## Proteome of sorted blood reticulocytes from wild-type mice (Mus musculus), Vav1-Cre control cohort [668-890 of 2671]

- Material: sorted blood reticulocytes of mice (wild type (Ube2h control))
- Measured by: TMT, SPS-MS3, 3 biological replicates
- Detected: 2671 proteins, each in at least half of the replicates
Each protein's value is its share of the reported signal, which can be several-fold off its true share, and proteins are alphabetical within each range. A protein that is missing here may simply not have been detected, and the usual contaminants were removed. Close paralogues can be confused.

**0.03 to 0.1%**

| gene | protein |
| --- | --- |
| Actb | Actin, cytoplasmic 1 |
| Actn4 | Alpha-actinin-4 |
| Actr2 | Actin-related protein 2 |
| Acyp1 | Acylphosphatase |
| Adss2 | Adenylosuccinate synthetase isozyme 2 |
| Ago1 | Protein argonaute-1 |
| Ahcyl2 | Putative adenosylhomocysteinase 3 |
| Ak3 | GTP:AMP phosphotransferase AK3, mitochondrial |
| Akr7a2 | Aflatoxin B1 aldehyde reductase member 2 |
| Aldh16a1 | Aldehyde dehydrogenase family 16 member A1 |
| Ankfy1 | Rabankyrin-5 |
| Ap1g1 | AP-1 complex subunit gamma-1 |
| Arf3 | ADP-ribosylation factor 3 |
| Arhgef1 | Rho guanine nucleotide exchange factor 1 |
| Armc8 | Armadillo repeat-containing protein 8 |
| Armt1 | Damage-control phosphatase ARMT1 |
| Asns | Asparagine synthetase [glutamine-hydrolyzing] |
| Ass1 | Argininosuccinate synthase |
| Atg7 | Ubiquitin-like modifier-activating enzyme ATG7 |
| Atl3 | Atlastin-3 |
| Atp1a3 | Sodium/potassium-transporting ATPase subunit alpha |
| Atp2b2 | Calcium-transporting ATPase |
| Banf1 | Barrier-to-autointegration factor |
| Bcl2l13 | Bcl-2-like protein 13 |
| Bmp2k | BMP-2-inducible protein kinase |
| Bsdc1 | BSD domain-containing protein 1 |
| Btf3 | Transcription factor BTF3 |
| Btk | Tyrosine-protein kinase BTK |
| Cab39 | Calcium-binding protein 39 |
| Caprin1 | Caprin-1 |
| Capza1 | F-actin-capping protein subunit alpha |
| Carhsp1 | Calcium-regulated heat stable protein 1 |
| Ccdc124 | Coiled-coil domain-containing protein 124 |
| Ccdc6 | Coiled-coil domain-containing protein 6 |
| Chmp2a | Charged multivesicular body protein 2a |
| Cisd1 | CDGSH iron-sulfur domain-containing protein 1 |
| Clic4 | Chloride intracellular channel protein 4 |
| Clint1 | Clathrin interactor 1 |
| Cltb | Clathrin light chain B |
| Cnot3 | CCR4-NOT transcription complex subunit 3 |
| Comt | Catechol O-methyltransferase |
| Cops2 | COP9 signalosome complex subunit 2 |
| Cops3 | COP9 signalosome complex subunit 3 |
| Cox4i1 | Cytochrome c oxidase subunit 4 isoform 1, mitochondrial |
| Crkl | Crk-like protein |
| Csnk2b | Casein kinase II subunit beta |
| Cstb | Cystatin-B |
| Cul4b | Cullin-4B |
| Ddx19b | RNA helicase |
| Ddx6 | Probable ATP-dependent RNA helicase DDX6 |
| Dhfr | Dihydrofolate reductase |
| Dlst | Dihydrolipoyllysine-residue succinyltransferase component of 2-oxoglutarate dehydrogenase complex, mitochondrial |
| Dnaja4 | DnaJ homolog subfamily A member 4 |
| Dnajb1 | DnaJ homolog subfamily B member 1 |
| Dnm1l | Dynamin-1-like protein |
| Dop1b | Protein DOP1B |
| Efhd2 | EF-hand domain-containing protein D2 |
| Ehbp1l1 | EH domain-binding protein 1-like protein 1 |
| Eif2d | Eukaryotic translation initiation factor 2D |
| Eif2s3x | Eukaryotic translation initiation factor 2 subunit 3, X-linked |
| Eif3k | Eukaryotic translation initiation factor 3 subunit K |
| Eif4e | Eukaryotic translation initiation factor 4E |
| Epb41l1 | Band 4.1-like protein 1 |
| Ermap | Erythroid membrane-associated protein |
| Esd | S-formylglutathione hydrolase |
| Etfa | Electron transfer flavoprotein subunit alpha, mitochondrial |
| Etfdh | Electron transfer flavoprotein-ubiquinone oxidoreductase, mitochondrial |
| Exoc1 | Exocyst complex component 1 |
| Exoc8 | Exocyst complex component 8 |
| Faf1 | FAS-associated factor 1 |
| Fam98a | Protein FAM98A |
| Farsa | Phenylalanine--tRNA ligase alpha subunit |
| Fau | Ubiquitin-like FUBI-ribosomal protein eS30 fusion protein |
| Fbxo30 | F-box only protein 30 |
| Fbxo7 | F-box only protein 7 |
| Fryl | FRY-like transcription coactivator |
| Glrx3 | Glutaredoxin-3 |
| Glul | Glutamine synthetase |
| Gmpr2 | GMP reductase 2 |
| Gmps | GMP synthase [glutamine-hydrolyzing] |
| Gsr | Glutathione reductase, mitochondrial |
| Gss | Glutathione synthetase |
| Gstp1 | Glutathione S-transferase P 1 |
| Hbs1l | HBS1-like protein |
| Herc6 | E3 ISG15--protein ligase Herc6 |
| Hgs | Hepatocyte growth factor-regulated tyrosine kinase substrate |
| Hnrnpd | Heterogeneous nuclear ribonucleoprotein D0 |
| Hnrnpdl | Heterogeneous nuclear ribonucleoprotein D-like |
| Hspa14 | Heat shock 70 kDa protein 14 |
| Ibtk | Inhibitor of Bruton tyrosine kinase |
| Idi1 | Isopentenyl-diphosphate Delta-isomerase |
| Ifi47 | GTP-binding protein |
| Ipo7 | Importin-7 |
| Jpt2 | Jupiter microtubule associated homolog 2 |
| Kel | Kell blood group glycoprotein homolog |
| Larp4b | La-related protein 4B |
| Letm1 | Mitochondrial proton/calcium exchanger protein |
| Map4k5 | Mitogen-activated protein kinase kinase kinase kinase 5 |
| Mat2a | S-adenosylmethionine synthase isoform type-2 |
| Mavs | Mitochondrial antiviral-signaling protein |
| Mdh1 | Malate dehydrogenase, cytoplasmic |
| Metap1 | Methionine aminopeptidase 1 |
| Mettl26 | Methyltransferase-like 26 |
| Mkrn1 | RING-type E3 ubiquitin transferase |
| Mpst | 3-mercaptopyruvate sulfurtransferase |
| Mtap | S-methyl-5'-thioadenosine phosphorylase |
| Mtarc2 | Mitochondrial amidoxime reducing component 2 |
| Mtmr3 | Phosphatidylinositol-3,5-bisphosphate 3-phosphatase MTMR3 |
| Myg1 | MYG1 exonuclease |
| Myh10 | Myosin-10 |
| Nae1 | NEDD8-activating enzyme E1 regulatory subunit |
| Ncaph | Condensin complex subunit 2 |
| Ncoa7 | Nuclear receptor coactivator 7 |
| Ndufa4 | Cytochrome c oxidase subunit NDUFA4 |
| Nemf | Ribosome quality control complex subunit NEMF |
| Nploc4 | Nuclear protein localization protein 4 homolog |
| Nt5c2 | Cytosolic purine 5'-nucleotidase |
| Nudt9 | ADP-ribose pyrophosphatase, mitochondrial |
| Oard1 | ADP-ribose glycohydrolase OARD1 |
| Osbpl8 | Oxysterol-binding protein-related protein 8 |
| Parp14 | Protein mono-ADP-ribosyltransferase PARP14 |
| Parvb | Beta-parvin |
| Pask | PAS domain-containing serine/threonine-protein kinase |
| Pcbp1 | Poly(rC)-binding protein 1 |
| Pcmt1 | Protein-L-isoaspartate O-methyltransferase |
| Pcx | Pyruvate carboxylase |
| Pdlim1 | PDZ and LIM domain protein 1 |
| Pelo | Protein pelota homolog |
| Pgls | 6-phosphogluconolactonase |
| Pgm2l1 | Glucose 1,6-bisphosphate synthase |
| Pgm3 | Phosphoacetylglucosamine mutase |
| Pi4ka | Phosphatidylinositol 4-kinase alpha |
| Pla2g4c | Cytosolic phospholipase A2 gamma |
| Ppm1b | Protein-serine/threonine phosphatase |
| Ppp1r7 | Protein phosphatase 1 regulatory subunit 7 |
| Ppp2cb | Serine/threonine-protein phosphatase 2A catalytic subunit beta isoform |
| Ppp2r5b | Serine/threonine-protein phosphatase 2A 56 kDa regulatory subunit beta isoform |
| Ppp5c | Serine/threonine-protein phosphatase 5 |
| Ppp6c | Serine/threonine-protein phosphatase 6 catalytic subunit |
| Prdx4 | Peroxiredoxin-4 |
| Prps1 | Ribose-phosphate pyrophosphokinase 1 |
| Prpsap1 | Phosphoribosyl pyrophosphate synthase-associated protein 1 |
| Psat1 | Phosphoserine aminotransferase |
| Psmb1 | Proteasome subunit beta type-1 |
| Psmb2 | Proteasome subunit beta type-2 |
| Psmb7 | Proteasome subunit beta type-7 |
| Ptma | Prothymosin alpha |
| Rab14 | Ras-related protein Rab-14 |
| Rab35 | Ras-related protein Rab-35 |
| Rad23b | UV excision repair protein RAD23 homolog B |
| Rbm3 | RNA-binding protein 3 |
| Rmdn3 | Regulator of microtubule dynamics protein 3 |
| Rnf114 | E3 ubiquitin-protein ligase RNF114 |
| Rpia | Ribose-5-phosphate isomerase |
| Rps15 | Small ribosomal subunit protein uS19 |
| Rps24 | Small ribosomal subunit protein eS24 |
| Rps25 | Small ribosomal subunit protein eS25 |
| Rps27 | Small ribosomal subunit protein eS27 |
| Rps6ka3 | Ribosomal protein S6 kinase alpha-3 |
| Rps8 | Small ribosomal subunit protein eS8 |
| Rsad2 | S-adenosylmethionine-dependent nucleotide dehydratase RSAD2 |
| Rtcb | RNA-splicing ligase RtcB homolog |
| Sacm1l | Phosphatidylinositol-3-phosphatase SAC1 |
| Sec23b | Protein transport protein Sec23B |
| Septin7 | Septin |
| Sh3glb1 | Endophilin-B1 |
| Skic8 | Superkiller complex protein 8 |
| Slc16a1 | Monocarboxylate transporter 1 |
| Slc16a10 | Monocarboxylate transporter 10 |
| Slc43a3 | Equilibrative nucleobase transporter 1 |
| Snx3 | Sorting nexin-3 |
| Sphk1 | Sphingosine kinase 1 |
| Srm | Spermidine synthase |
| Ssr3 | Translocon-associated protein subunit gamma |
| Strap | Serine-threonine kinase receptor-associated protein |
| Tbce | Tubulin-specific chaperone E |
| Thg1l | Probable tRNA(His) guanylyltransferase |
| Tmcc2 | Transmembrane and coiled-coil domains protein 2 |
| Tmed2 | Transmembrane emp24 domain-containing protein 2 |
| Tmod1 | Tropomodulin-1 |
| Tnrc6b | Trinucleotide repeat-containing gene 6B protein |
| Tomm40 | Mitochondrial import receptor subunit TOM40 homolog |
| Tpm1 | Tropomyosin alpha-1 chain |
| Trak2 | Trafficking protein, kinesin-binding 2 |
| Tsg101 | Tumor susceptibility gene 101 protein |
| Tsn | Translin |
| Tubgcp2 | Gamma-tubulin complex component 2 |
| Tufm | Elongation factor Tu, mitochondrial |
| Txnrd1 | Thioredoxin reductase 1, cytoplasmic |
| Ubac1 | Ubiquitin-associated domain-containing protein 1 |
| Ubap2l | Ubiquitin-associated protein 2-like |
| Ube2l3 | Ubiquitin-conjugating enzyme E2 L3 |
| Ube2n | Ubiquitin-conjugating enzyme E2 N |
| Ube4b | Ubiquitin conjugation factor E4 B |
| Ublcp1 | Ubiquitin-like domain-containing CTD phosphatase 1 |
| Ubxn1 | UBX domain-containing protein 1 |
| Uchl5 | Ubiquitin carboxyl-terminal hydrolase isozyme L5 |
| Upf1 | Regulator of nonsense transcripts 1 |
| Uqcrc1 | Cytochrome b-c1 complex subunit 1, mitochondrial |
| Uso1 | General vesicular transport factor p115 |
| Usp10 | Ubiquitin carboxyl-terminal hydrolase 10 |
| Usp19 | Ubiquitin carboxyl-terminal hydrolase 19 |
| Vac14 | Protein VAC14 homolog |
| Vapa | Vesicle-associated membrane protein-associated protein A |
| Vps26b | Vacuolar protein sorting-associated protein 26B |
| Wbp2 | WW domain-binding protein 2 |
| Xpo5 | Exportin-5 |
| Yod1 | Ubiquitin thioesterase OTU1 |
| Ywhah | 14-3-3 protein eta |
| Zw10 | Centromere/kinetochore protein zw10 homolog |

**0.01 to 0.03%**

| symbol | protein name |
| --- | --- |
| Ado | 2-aminoethanethiol dioxygenase |
| Dnajb6 | DnaJ homolog subfamily B member 6 |
| Dnpep | Aspartyl aminopeptidase |
| Fxr1 | RNA-binding protein FXR1 |
| Gigyf2 | GRB10-interacting GYF protein 2 |
| Inpp5b | Type II inositol 1,4,5-trisphosphate 5-phosphatase |
| Kpna1 | Importin subunit alpha-5 |
| Lims1 | LIM and senescent cell antigen-like-containing domain protein |
| Mri1 | Methylthioribose-1-phosphate isomerase |
| Pdha1 | Pyruvate dehydrogenase E1 component subunit alpha, somatic form, mitochondrial |
| Snx12 | Sorting nexin-12 |
| Stx2 | Syntaxin-2 |
| Ubr1 | E3 ubiquitin-protein ligase UBR1 |